Title: Periprosthetic tissue metabolites at day 14 versus day 3 of S. aureus implant infection in mice

This mouse model of prosthetic joint infection places a nickel-titanium wire into the femur and inoculates Staphylococcus aureus USA300 at its tip, where a biofilm develops on the implant. Cell-free supernatants of the surrounding tissue were taken at 14 and at 3 days after infection. They were compared by untargeted hydrophilic-interaction LC-MS in negative ion mode.

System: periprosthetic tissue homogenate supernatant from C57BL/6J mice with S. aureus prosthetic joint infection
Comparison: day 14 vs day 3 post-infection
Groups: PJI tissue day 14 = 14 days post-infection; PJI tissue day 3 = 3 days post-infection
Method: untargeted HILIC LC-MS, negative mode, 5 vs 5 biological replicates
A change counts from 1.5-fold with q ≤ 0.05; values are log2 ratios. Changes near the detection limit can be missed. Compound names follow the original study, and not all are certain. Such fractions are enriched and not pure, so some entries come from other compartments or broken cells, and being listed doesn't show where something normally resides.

Of 65 compounds tested, 17 were higher and 6 lower in “PJI tissue day 14” than in “PJI tissue day 3”.

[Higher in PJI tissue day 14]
N-Acetylaspartic acid: +2.6, 5/5 agree
Fructosylglycine: +2.5, 5/5 agree
Phosphodimethylethanolamine: +2.4, 5/5 agree
CDP-choline: +2.3, 5/5 agree
Glutaric acid: +1.6, 5/5 agree
Aconitic acid: +1.3, 5/5 agree
Asparagine: +1.3, 5/5 agree
5-Aminolevulinic acid: +1.0, 5/5 agree
Methionine: +1.0, 5/5 agree
Uridine: +0.9, 5/5 agree
Taurine: +0.9, 5/5 agree
Thymine: +0.8, 5/5 agree
Threonine: +0.7, 5/5 agree
Malic acid: +0.7, 5/5 agree
Glutamine: +0.7, 5/5 agree
Myristoleic acid: +0.7, 5/5 agree
Xanthine: +0.7, 5/5 agree

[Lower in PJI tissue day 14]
Hippuric acid: -1.2, 5/5 agree
Erythritol: -0.7, 5/5 agree
Pentadecanoic acid: -0.7, 5/5 agree
Homoarginine: -0.7, 5/5 agree
N-Acetylhistidine: -0.6, 5/5 agree
Guaiacol sulfate: -0.6, 5/5 agree

Much of the profile shifts between the acute and chronic phases. By day 7 the later pattern is already established, and the day-3 tissue differs from all other samples. CDP-choline and phosphodimethylethanolamine, both intermediates of phospholipid head-group synthesis, rise together with TCA-cycle intermediates (aconitic and malic acid). N-acetylaspartic acid rises from a level close to detection and remains far below that in brain, so its fold change rests on trace amounts.